Title: Dynactin subunit 5 (DCTN5) in Chlorocebus sabaeus

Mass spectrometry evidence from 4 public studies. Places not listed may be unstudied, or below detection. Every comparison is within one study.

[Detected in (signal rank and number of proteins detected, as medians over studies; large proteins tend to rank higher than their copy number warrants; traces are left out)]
- Vero E6 cells | rank 2700 of 6100 (1 study)
- Vero E6 cells (Chlorocebus sabaeus with Severe acute respiratory syndrome coronavirus 2) | rank 2700 of 4400 (3 studies, 2600 to 2700)
- COS-7 cells | rank 5200 of 7900 (1 study)